Title: Drosophila melanogaster shv (DnaJ homolog shv)

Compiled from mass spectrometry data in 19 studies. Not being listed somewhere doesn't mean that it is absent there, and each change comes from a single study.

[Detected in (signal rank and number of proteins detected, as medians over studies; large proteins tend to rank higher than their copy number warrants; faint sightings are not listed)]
  prepupa — rank 230 of 6900 (1 study)
  male accessory gland — rank 330 of 1500 (1 study)
  larva — rank 620 of 5100 (2 studies, 270 to 970)
  S2R+ cells — rank 710 of 4200 (1 study)
  S2 cells — rank 460 of 1400 (1 study)
  S2 cells (Drosophila melanogaster with Cricket paralysis virus) — rank 470 of 1400 (1 study)
  testis — rank 1100 of 5700 (1 study)
  embryo — rank 760 of 1600 (1 study)
  midgut — rank 900 of 1900 (2 studies, 680 to 1100)
  whole body — rank 1300 of 3100 (3 studies, 1200 to 1400)
  flight muscle — rank 1200 of 2200 (1 study)
  head — rank 1900 of 5300 (3 studies, 1000 to 2300)
  female reproductive tract — rank 1100 of 1700 (1 study)

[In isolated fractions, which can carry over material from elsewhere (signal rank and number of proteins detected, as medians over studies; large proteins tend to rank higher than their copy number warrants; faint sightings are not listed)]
  S2 cells, lipid droplets — rank 220 of 4100 (1 study)
  L2-4 cells, final pellet — rank 300 of 3300 (1 study)
  L2-4 cells, chromatin — rank 360 of 3400 (1 study)
  L2-4 cells, membranes — rank 490 of 3900 (1 study)
  L2-4 cells, soluble nuclear extract — rank 800 of 3800 (1 study)
  L2-4 cells, cytoplasm — rank 890 of 3300 (1 study)

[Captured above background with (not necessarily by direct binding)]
  Golgi Mgat2-TurboID vs cytosolic V5-TurboID labeling, in NeutrAvidin pull-downs of biotinylated proteins from fat body of Drosophila melanogaster larvae 6 h after wing imaginal disc ablation: 280-fold (n=3)
  ER BirA*G3-ER vs cytosolic V5-TurboID labeling, in NeutrAvidin pull-downs of biotinylated proteins from fat body of Drosophila melanogaster larvae 6 h after wing imaginal disc ablation: 130-fold (n=3)
  Golgi Mgat2-TurboID vs lacZ without TurboID, in NeutrAvidin pull-downs of biotinylated proteins from fat body of Drosophila melanogaster larvae 6 h after wing imaginal disc ablation: 1300-fold (n=3)
  Golgi Mgat2-TurboID vs lacZ without TurboID, in NeutrAvidin pull-downs of biotinylated proteins from fat body of non-ablated Drosophila melanogaster larvae, sampled at the 0 h time point: 240-fold (n=3)
  Golgi Mgat2-TurboID vs lacZ without TurboID, in NeutrAvidin pull-downs of biotinylated proteins from fat body of non-ablated Drosophila melanogaster larvae, sampled at the 6 h time point: 230-fold (n=3)
  hangover-FLAG anti-FLAG IP vs untagged control anti-FLAG IP, in nuclear extracts of Drosophila S2 cells: 5.7-fold (n=3)
  hangover-GFP anti-GFP IP vs untagged control anti-GFP IP, in nuclear extracts of Drosophila S2 cells: 5.8-fold (n=3)